TXNDC12 (Thioredoxin domain-containing protein 12) in Equus caballus

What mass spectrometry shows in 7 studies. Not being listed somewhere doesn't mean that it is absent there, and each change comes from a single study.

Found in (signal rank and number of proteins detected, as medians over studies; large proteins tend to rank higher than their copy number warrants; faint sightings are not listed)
• left atrium [no. 520 of 3100 (3 studies, 490 to 2100)]
• endometrium [no. 650 of 2000 (1 study)]
• left ventricle [no. 1300 of 3600 (2 studies, 490 to 2100)]
• superficial digital flexor tendon [no. 1500 of 4600 (1 study)]
• right atrium [no. 1400 of 3900 (2 studies, 650 to 2100)]
• deep digital flexor tendon [no. 1500 of 3900 (1 study)]
• articular cartilage [no. 1300 of 3000 (1 study)]
• common digital extensor tendon [no. 1600 of 3800 (1 study)]
• myofibroblasts [no. 1600 of 3200 (1 study)]
• right ventricle [no. 2100 of 4600 (1 study)]